**Proteins co-purifying with FLAG-tagged wild-type CHEK2 in etoposide-treated human MCF10A cells**

CHEK2 (Chk2) is a checkpoint kinase that is activated by ATM after DNA double-strand breaks and phosphorylates targets such as p53 and CDC25 phosphatases. FLAG-tagged wild-type CHEK2 was expressed in MCF10A mammary epithelial cells treated with etoposide, a topoisomerase II poison. Anti-FLAG purifications were compared with those from cells without a tagged bait.

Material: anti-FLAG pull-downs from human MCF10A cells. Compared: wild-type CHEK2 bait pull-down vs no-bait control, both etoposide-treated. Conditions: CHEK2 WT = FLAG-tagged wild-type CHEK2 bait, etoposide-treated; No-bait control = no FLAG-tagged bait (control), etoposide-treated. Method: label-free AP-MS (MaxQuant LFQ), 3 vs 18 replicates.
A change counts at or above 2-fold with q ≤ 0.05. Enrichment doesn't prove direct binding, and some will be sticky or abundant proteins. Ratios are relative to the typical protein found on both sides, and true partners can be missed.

Of 830 proteins compared, 1 was enriched.

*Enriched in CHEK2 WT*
CHEK2 [O96017]	140x, 3/3 agree

CHEK2 itself was the only protein to pass the enrichment threshold. Small amounts of endogenous CHEK2 also appear in some background purifications.